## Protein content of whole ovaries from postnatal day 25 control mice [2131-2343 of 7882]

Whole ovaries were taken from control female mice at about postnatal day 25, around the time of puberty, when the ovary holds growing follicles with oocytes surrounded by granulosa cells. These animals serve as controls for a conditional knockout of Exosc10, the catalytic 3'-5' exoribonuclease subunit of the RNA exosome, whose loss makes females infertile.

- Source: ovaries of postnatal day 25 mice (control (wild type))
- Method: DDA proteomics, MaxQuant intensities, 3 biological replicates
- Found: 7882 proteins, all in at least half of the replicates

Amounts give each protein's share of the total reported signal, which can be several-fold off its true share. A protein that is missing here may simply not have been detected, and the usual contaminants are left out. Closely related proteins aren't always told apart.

DNA polymerase epsilon subunit 3 (Pole3) [Q9JKP7]: 84 ppm; RNA polymerase-associated protein RTF1 homolog (Rtf1) [A2AQ19]: 84 ppm; Elongation factor Ts, mitochondrial (Tsfm) [Q9CZR8]: 84 ppm; Protein PRRC2A (Prrc2a) [Q7TSC1]: 84 ppm; Ig gamma-3 chain C region (IGHG3_MOUSE) [P03987]: 84 ppm; Protein-L-isoaspartate O-methyltransferase domain-containing protein 2 (Pcmtd2) [Q8BHD8]: 84 ppm; Serine/threonine-protein phosphatase 4 catalytic subunit (Ppp4c) [P97470]: 84 ppm; Drebrin (Dbn1) [Q9QXS6]: 83 ppm; Mitochondrial peptide methionine sulfoxide reductase (Msra) [Q9D6Y7]: 83 ppm; Intraflagellar transport protein 56 (Ift56) [Q8BS45]: 83 ppm; Peroxidasin homolog (Pxdn) [Q3UQ28]: 83 ppm; Aquaporin-1 (Aqp1) [Q02013]: 83 ppm; Cysteine desulfurase (Nfs1) [Q9Z1J3]: 83 ppm; Acyl-CoA dehydrogenase family member 10 (Acad10) [Q8K370]: 83 ppm; MSL complex subunit 3 (Msl3) [Q9WVG9]: 83 ppm; Mitochondrial import inner membrane translocase subunit Tim21 (Timm21) [Q8CCM6]: 83 ppm; RNA-binding motif, single-stranded-interacting protein 2 (Rbms2) [Q8VC70]: 83 ppm; Nuclear factor interleukin-3-regulated protein (Nfil3) [O08750]: 83 ppm; PSME3-interacting protein (Psme3ip1) [Q91WE2]: 83 ppm; Rho guanine nucleotide exchange factor 1 (Arhgef1) [Q61210]: 83 ppm; Phosphoacetylglucosamine mutase (Pgm3) [Q9CYR6]: 83 ppm; Histone-arginine methyltransferase CARM1 (Carm1) [Q9WVG6]: 83 ppm; Zinc finger CCHC domain-containing protein 8 (Zcchc8) [Q9CYA6]: 83 ppm; RNA-binding protein 12 (Rbm12) [Q8R4X3]: 83 ppm; Lipase maturation factor 2 (Lmf2) [Q8C3X8]: 82 ppm; Calcium load-activated calcium channel (Tmco1) [Q921L3]: 82 ppm; Mitochondrial fission 1 protein (Fis1) [Q9CQ92]: 82 ppm.
SUN domain-containing protein 2 (Sun2) [Q8BJS4]: 82 ppm; Adenosine deaminase (Ada) [P03958]: 82 ppm; PDZ and LIM domain protein 4 (Pdlim4) [P70271]: 82 ppm; Mitochondrial tRNA-specific 2-thiouridylase 1 (Trmu) [Q9DAT5]: 82 ppm; Protein O-GlcNAcase (Oga) [Q9EQQ9]: 82 ppm; SR-related and CTD-associated factor 8 (Scaf8) [Q6DID3]: 82 ppm; ATP-binding cassette sub-family D member 3 (Abcd3) [P55096]: 82 ppm; Twinfilin-1 (Twf1) [Q91YR1]: 82 ppm; MOB kinase activator 1A (Mob1a) [Q921Y0]: 82 ppm; Acyl-coenzyme A thioesterase 8 (Acot8) [P58137]: 82 ppm; Putative phospholipase B-like 2 (Plbd2) [Q3TCN2]: 82 ppm; Cyclin-dependent kinase 2 (Cdk2) [P97377]: 82 ppm; Thyroid receptor-interacting protein 6 (Trip6) [Q9Z1Y4]: 82 ppm; Tudor-interacting repair regulator protein (Nudt16l1) [Q8VHN8]: 82 ppm; Cohesin subunit SA-1 (Stag1) [Q9D3E6]: 82 ppm; Nurim (Nrm) [Q8VC65]: 82 ppm; Mitochondrial antiviral-signaling protein (Mavs) [Q8VCF0]: 82 ppm; DNA-directed RNA polymerases I and III subunit RPAC1 (Polr1c) [P52432]: 82 ppm; Nucleotide exchange factor SIL1 (Sil1) [Q9EPK6]: 82 ppm; TSC22 domain family protein 3 (Tsc22d3) [Q9Z2S7]: 82 ppm; Heat shock-related 70 kDa protein 2 (Hspa2) [P17156]: 82 ppm; YLP motif-containing protein 1 (Ylpm1) [Q9R0I7]: 82 ppm; Lysosome membrane protein 2 (Scarb2) [O35114]: 81 ppm; E3 ubiquitin-protein ligase CHIP (Stub1) [Q9WUD1]: 81 ppm; Interferon-inducible double-stranded RNA-dependent protein kinase activator A (Prkra) [Q9WTX2]: 81 ppm; Nuclear pore complex protein Nup54 (Nup54) [Q8BTS4]: 81 ppm; Guanine nucleotide-binding protein G(I)/G(S)/G(O) subunit gamma-2 (Gng2) [P63213]: 81 ppm.
Protein phosphatase methylesterase 1 (Ppme1) [Q8BVQ5]: 81 ppm; Leiomodin-1 (Lmod1) [Q8BVA4]: 81 ppm; Ras-related protein Rap-1A (Rap1a) [P62835]: 81 ppm; Rab-like protein 6 (Rabl6) [Q5U3K5]: 81 ppm; SH2/SH3 adapter protein Nck1 (Nck1) [Q99M51]: 81 ppm; UDP-N-acetylglucosamine--peptide N-acetylglucosaminyltransferase 110 kDa subunit (Ogt) [Q8CGY8]: 81 ppm; Nck-associated protein 1 (Nckap1) [P28660]: 81 ppm; Pre-mRNA-processing factor 6 (Prpf6) [Q91YR7]: 81 ppm; Riboflavin kinase (Rfk) [Q8CFV9]: 81 ppm; Inosine-5'-monophosphate dehydrogenase 1 (Impdh1) [P50096]: 81 ppm; Small COPII coat GTPase SAR1A (Sar1a) [P36536]: 81 ppm; Phosphoribosyl pyrophosphate synthase-associated protein 2 (Prpsap2) [Q8R574]: 81 ppm; Methylglutaconyl-CoA hydratase, mitochondrial (Auh) [Q9JLZ3]: 80 ppm; Cleavage stimulation factor subunit 3 (Cstf3) [Q99LI7]: 80 ppm; Mediator of RNA polymerase II transcription subunit 14 (Med14) [A2ABV5]: 80 ppm; VPS10 domain-containing receptor SorCS2 (Sorcs2) [Q9EPR5]: 80 ppm; IgG receptor FcRn large subunit p51 (Fcgrt) [Q61559]: 80 ppm; Guanine nucleotide-binding protein-like 3 (Gnl3) [Q8CI11]: 80 ppm; DBIRD complex subunit ZNF326 (Znf326) [O88291]: 80 ppm; ORM1-like protein 3 (Ormdl3) [Q9CPZ6]: 80 ppm; Alkaline phosphatase, tissue-nonspecific isozyme (Alpl) [P09242]: 80 ppm; DNA topoisomerase 2-beta (Top2b) [Q64511]: 80 ppm; Methyl-CpG-binding domain protein 3 (Mbd3) [Q9Z2D8]: 80 ppm; Stromal cell-derived factor 2-like protein 1 (Sdf2l1) [Q9ESP1]: 80 ppm; Guanine nucleotide-binding protein G(s) subunit alpha isoforms short (Gnas) [P63094]: 80 ppm; ER membrane protein complex subunit 8 (Emc8) [O70378]: 80 ppm; Metaxin-2 (Mtx2) [O88441]: 80 ppm.
Microtubule-associated protein 1S (Map1s) [Q8C052]: 80 ppm; RNA-binding motif, single-stranded-interacting protein 3 (Rbms3) [Q8BWL5]: 80 ppm; Glycerol-3-phosphate dehydrogenase, mitochondrial (Gpd2) [Q64521]: 80 ppm; Inactive hydroxysteroid dehydrogenase-like protein 1 (Hsdl1) [Q8BTX9]: 80 ppm; Protoporphyrinogen oxidase (Ppox) [P51175]: 80 ppm; c-Myc-binding protein (Mycbp) [Q9EQS3]: 79 ppm; Plexin-B2 (Plxnb2) [B2RXS4]: 79 ppm; DNA-directed RNA polymerase II subunit RPB1 (Polr2a) [P08775]: 79 ppm; Zinc-alpha-2-glycoprotein (Azgp1) [Q64726]: 79 ppm; Disks large homolog 1 (Dlg1) [Q811D0]: 79 ppm; Adipocyte plasma membrane-associated protein (Apmap) [Q9D7N9]: 79 ppm; Splicing factor 3A subunit 2 (Sf3a2) [Q62203]: 79 ppm; ER membrane protein complex subunit 1 (Emc1) [Q8C7X2]: 79 ppm; Putative RNA-binding protein Luc7-like 1 (Luc7l) [Q9CYI4]: 79 ppm; Box C/D snoRNA protein 1 (Znhit6) [Q3UFB2]: 79 ppm; Ubiquinone biosynthesis protein COQ9, mitochondrial (Coq9) [Q8K1Z0]: 79 ppm; Transmembrane emp24 domain-containing protein 2 (Tmed2) [Q9R0Q3]: 79 ppm; Vinexin (Sorbs3) [Q9R1Z8]: 79 ppm; Rho family-interacting cell polarization regulator 1 (Ripor1) [Q68FE6]: 79 ppm; Decreased expression in renal and prostate cancer protein (Derpc) [P0CG14]: 79 ppm; Dynactin subunit 3 (Dctn3) [Q9Z0Y1]: 79 ppm; TBC domain-containing protein kinase-like protein (Tbck) [Q8BM85]: 79 ppm; CCR4-NOT transcription complex subunit 1 (Cnot1) [Q6ZQ08]: 79 ppm; Adenosine 5'-monophosphoramidase HINT2 (Hint2) [Q9D0S9]: 79 ppm; Mitochondrial inner membrane m-AAA protease component AFG3L2 (Afg3l2) [Q8JZQ2]: 78 ppm; EGF-containing fibulin-like extracellular matrix protein 1 (Efemp1) [Q8BPB5]: 78 ppm; Procathepsin L (Ctsl) [P06797]: 78 ppm.
Pyruvate dehydrogenase protein X component, mitochondrial (Pdhx) [Q8BKZ9]: 78 ppm; Galectin-3-binding protein (Lgals3bp) [Q07797]: 78 ppm; DENN domain-containing protein 10 (Dennd10) [Q9D8N2]: 78 ppm; Cyclin-dependent kinase inhibitor 1B (Cdkn1b) [P46414]: 78 ppm; Small ribosomal subunit protein uS10m (Mrps10) [Q80ZK0]: 78 ppm; NADP-dependent malic enzyme, mitochondrial (Me3) [Q8BMF3]: 78 ppm; A-kinase anchor protein 12 (Akap12) [Q9WTQ5]: 78 ppm; N-acetylglucosamine-6-phosphate deacetylase (Amdhd2) [Q8JZV7]: 78 ppm; Glutamine amidotransferase-like class 1 domain-containing protein 1 (Gatd1) [Q8BFQ8]: 78 ppm; Caveolae-associated protein 3 (Cavin3) [Q91VJ2]: 78 ppm; Serine protease HTRA2, mitochondrial (Htra2) [Q9JIY5]: 78 ppm; CKLF-like MARVEL transmembrane domain-containing protein 3 (Cmtm3) [Q99LJ5]: 78 ppm; THUMP domain-containing protein 1 (Thumpd1) [Q99J36]: 78 ppm; Protein transport protein Sec23B (Sec23b) [Q9D662]: 78 ppm; Replication factor C subunit 4 (Rfc4) [Q99J62]: 78 ppm; RNA binding protein fox-1 homolog 2 (Rbfox2) [Q8BP71]: 78 ppm; NPC intracellular cholesterol transporter 2 (Npc2) [Q9Z0J0]: 78 ppm; La-related protein 4 (Larp4) [Q8BWW4]: 77 ppm; Cell division cycle protein 16 homolog (Cdc16) [Q8R349]: 77 ppm; CTP synthase 2 (Ctps2) [P70303]: 77 ppm; Iron-sulfur cluster assembly enzyme ISCU (Iscu) [Q9D7P6]: 77 ppm; Dermatopontin (Dpt) [Q9QZZ6]: 77 ppm; Transportin-2 (Tnpo2) [Q99LG2]: 77 ppm; Afamin (Afm) [O89020]: 77 ppm; E3 ubiquitin-protein ligase ARIH1 (Arih1) [Q9Z1K5]: 77 ppm; 1,5-anhydro-D-fructose reductase (Akr1e2) [Q9DCT1]: 77 ppm; Protein disulfide-isomerase TMX3 (Tmx3) [Q8BXZ1]: 77 ppm.
Synemin (Synm) [Q70IV5]: 77 ppm; Beta-mannosidase (Manba) [Q8K2I4]: 77 ppm; NADH-ubiquinone oxidoreductase chain 1 (Mtnd1) [P03888]: 77 ppm; Transcriptional regulator ATRX (Atrx) [Q61687]: 77 ppm; REST corepressor 1 (Rcor1) [Q8CFE3]: 77 ppm; U4/U6.U5 tri-snRNP-associated protein 1 (Sart1) [Q9Z315]: 77 ppm; Probable ATP-dependent RNA helicase DDX27 (Ddx27) [Q921N6]: 77 ppm; V-type proton ATPase subunit G 1 (Atp6v1g1) [Q9CR51]: 76 ppm; Stromal membrane-associated protein 1 (Smap1) [Q91VZ6]: 76 ppm; Ribonuclease H2 subunit C (Rnaseh2c) [Q9CQ18]: 76 ppm; Sorting nexin-5 (Snx5) [Q9D8U8]: 76 ppm; Copine-1 (Cpne1) [Q8C166]: 76 ppm; Methyl-CpG-binding protein 2 (Mecp2) [Q9Z2D6]: 76 ppm; Enoyl-[acyl-carrier-protein] reductase, mitochondrial (Mecr) [Q9DCS3]: 76 ppm; FERM, ARHGEF and pleckstrin domain-containing protein 1 (Farp1) [F8VPU2]: 76 ppm; Cleavage and polyadenylation specificity factor subunit 2 (Cpsf2) [O35218]: 76 ppm; ATP-dependent 6-phosphofructokinase, muscle type (Pfkm) [P47857]: 76 ppm; Retinoblastoma-binding protein 5 (Rbbp5) [Q8BX09]: 76 ppm; NADH dehydrogenase [ubiquinone] 1 alpha subcomplex subunit 3 (Ndufa3) [Q9CQ91]: 76 ppm; Transcriptional repressor p66 alpha (Gatad2a) [Q8CHY6]: 76 ppm; CD9 antigen (Cd9) [P40240]: 76 ppm; Exosome complex component RRP43 (Exosc8) [Q9D753]: 76 ppm; Mitochondrial import inner membrane translocase subunit TIM44 (Timm44) [O35857]: 76 ppm; V-type proton ATPase subunit E 1 (Atp6v1e1) [P50518]: 76 ppm; Phosphofurin acidic cluster sorting protein 1 (Pacs1) [Q8K212]: 76 ppm; Phosphatidylinositol-3-phosphatase SAC1 (Sacm1l) [Q9EP69]: 76 ppm; Methylcrotonoyl-CoA carboxylase beta chain, mitochondrial (Mccc2) [Q3ULD5]: 76 ppm.
Chromatin accessibility complex protein 1 (Chrac1) [Q9JKP8]: 76 ppm; Alpha-ketoglutarate dehydrogenase component 4 (Kgd4) [Q9CQX8]: 76 ppm; Polyribonucleotide nucleotidyltransferase 1, mitochondrial (Pnpt1) [Q8K1R3]: 75 ppm; Zinc finger CCCH domain-containing protein 14 (Zc3h14) [Q8BJ05]: 75 ppm; Tyrosine-protein kinase CSK (Csk) [P41241]: 75 ppm; Deoxyribonuclease TATDN1 (Tatdn1) [Q6P8M1]: 75 ppm; Golgi resident protein GCP60 (Acbd3) [Q8BMP6]: 75 ppm; Nuclear inhibitor of protein phosphatase 1 (Ppp1r8) [Q8R3G1]: 75 ppm; Vacuolar protein-sorting-associated protein 25 (Vps25) [Q9CQ80]: 75 ppm; (E3-independent) E2 ubiquitin-conjugating enzyme UBE2O (Ube2o) [Q6ZPJ3]: 75 ppm; Astacin-like metalloendopeptidase (Astl) [Q6HA09]: 75 ppm; Replication factor C subunit 5 (Rfc5) [Q9D0F6]: 75 ppm; Carbonic anhydrase 2 (Ca2) [P00920]: 75 ppm; 7SK snRNA methylphosphate capping enzyme (Mepce) [Q8K3A9]: 75 ppm; Stearoyl-CoA desaturase 2 (Scd2) [P13011]: 75 ppm; A-kinase anchor protein 8 (Akap8) [Q9DBR0]: 75 ppm; NADH dehydrogenase [ubiquinone] iron-sulfur protein 7, mitochondrial (Ndufs7) [Q9DC70]: 75 ppm; Mitochondrial coenzyme A transporter SLC25A42 (Slc25a42) [Q8R0Y8]: 75 ppm; 1-phosphatidylinositol 4,5-bisphosphate phosphodiesterase beta-3 (Plcb3) [P51432]: 75 ppm; Transcription elongation factor SPT6 (Supt6h) [Q62383]: 75 ppm; Complement C4-B (C4b) [P01029]: 75 ppm; dCTP pyrophosphatase 1 (Dctpp1) [Q9QY93]: 75 ppm; Calbindin (Calb1) [P12658]: 74 ppm; UPF0696 protein C11orf68 homolog (Bles03) [Q8VD62]: 74 ppm; Frataxin, mitochondrial (Fxn) [O35943]: 74 ppm; Calcineurin subunit B type 1 (Ppp3r1) [Q63810]: 74 ppm; Ferritin heavy chain (Fth1) [P09528]: 74 ppm.
Dynamin-3 (Dnm3) [Q8BZ98]: 74 ppm; Phosducin-like protein 3 (Pdcl3) [Q8BVF2]: 74 ppm; Cyclic GMP-AMP phosphodiesterase SMPDL3A (Smpdl3a) [P70158]: 74 ppm; Ribonuclease P protein subunit p30 (Rpp30) [O88796]: 74 ppm; Ras-related protein Rab-5A (Rab5a) [Q9CQD1]: 74 ppm; E3 ubiquitin-protein ligase RNF126 (Rnf126) [Q91YL2]: 74 ppm; Aminoacylase-1 (Acy1) [Q99JW2]: 74 ppm; Zinc finger TRAF-type-containing protein 1 (Zftraf1) [P0DW87]: 74 ppm; RING-box protein 2 (Rnf7) [Q9WTZ1]: 74 ppm; 4-aminobutyrate aminotransferase, mitochondrial (Abat) [P61922]: 74 ppm; Ras-related protein Rab-21 (Rab21) [P35282]: 74 ppm; GTP-binding protein Rheb (Rheb) [Q921J2]: 74 ppm; CDGSH iron-sulfur domain-containing protein 2 (Cisd2) [Q9CQB5]: 74 ppm; Serine/threonine-protein kinase VRK1 (Vrk1) [Q80X41]: 74 ppm; FAS-associated factor 1 (Faf1) [P54731]: 74 ppm; Cytosolic phospholipase A2 (Pla2g4a) [P47713]: 74 ppm; Angiotensin-converting enzyme (Ace) [P09470]: 74 ppm; Ribosomal RNA-processing protein 8 (Rrp8) [Q9DB85]: 74 ppm; Cingulin-like protein 1 (Cgnl1) [Q6AW69]: 74 ppm; Lysophospholipid acyltransferase 5 (Lpcat3) [Q91V01]: 74 ppm; Leukocyte surface antigen CD47 (Cd47) [Q61735]: 74 ppm; Beta-catenin-like protein 1 (Ctnnbl1) [Q9CWL8]: 74 ppm; Large ribosomal subunit protein bL21m (Mrpl21) [Q9D1N9]: 74 ppm; 2-oxoglutarate and iron-dependent oxygenase domain-containing protein 3 (Ogfod3) [Q9D136]: 73 ppm.